# Polar metabolites in mouse kidney extracted with Ellman's reagent (HILIC LC-MS)

Small chunks of kidney from C57BL/6 mice were homogenized cold in a methanol, ammonium acetate and ascorbate buffer containing Ellman's reagent (DTNB). DTNB reacts with free thiols such as reduced glutathione and caps them so they cannot oxidize during extraction. Extracts were separated on an aminopropyl HILIC column and measured by Orbitrap mass spectrometry. The work was part of a method-development study on measuring redox-sensitive metabolites such as glutathione and the NAD(P)H cofactors.

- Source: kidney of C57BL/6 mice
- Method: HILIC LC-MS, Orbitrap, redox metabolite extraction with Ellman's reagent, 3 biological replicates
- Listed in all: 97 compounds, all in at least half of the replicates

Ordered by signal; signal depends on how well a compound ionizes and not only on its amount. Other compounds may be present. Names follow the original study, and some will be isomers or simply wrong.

Glycerophosphocholine; Betaine; Carnitine; Nicotinamide; Taurine; Creatine; Adenosine; CAR 2:0; Choline; Phosphocholine; Sorbitol; Hypoxanthine; Mannose; Uracil; Glyceric acid; AMP.
Adenine; Uridine; CAR 4:0; Creatinine; Glutamic acid; cis-Aconitic acid; IMP; NAD+; Proline; Aspartic acid; CAR 3:0; GMP; Leucine; Phosphoethanolamine; Arginine; Isoleucine.
Phenylalanine; ADP; UMP; CAR 5:0; Glutamine; UDP-hexose; Xanthine; Methionine; 2-Aminoadipic acid; Allantoin; UDP; Thymidine; Lysine; Pseudouridine; Cystine; Valine.
Glucose 6-phosphate; Fructose 6-phosphate or Glucose 1-phosphate; Tyrosine; Hydroxyproline or N-Acetylalanine; NADH; 3-Phosphoglyceric acid; Uric acid; Tryptophan; S-Adenosylmethionine; Histidine; NADP+; Ribose 1-phosphate or Pentose phosphate or Trimethyllysine; ATP; Inosine; 2-Oxobutyric acid; Argininosuccinic acid.
gamma-Glutamylalanine; Glutathione disulfide; Cytosine; Sedoheptulose 7-phosphate; Threonine; Alanine; Pantothenic acid; Dimethylglycine; Ornithine; 2-Aminobutyric acid; dTTP; 5'-Methylthioadenosine; 3-Hydroxybutyric acid; Guanine; GABA; 2-Oxoadipic acid.
Xanthosine; GDP; UDP-N-acetylglucosamine; Asymmetric dimethylarginine: seen in 2 of 3; Asparagine; Glycine; N2-Acetyllysine; Phosphocreatine; Hypotaurine; Carnosine; Cytidine; S-Adenosylhomocysteine; Serine; Citrulline; 6-Phosphogluconic acid; Glycerol 3-phosphate.
AICAR: seen in 2 of 3.

Glycerophosphocholine, betaine, taurine and sorbitol all rank high; these are the organic osmolytes that renal medullary cells accumulate against the concentrated urine. Because DTNB converts free thiols into adducts, reduced glutathione and similar thiols are largely not detected in their native form.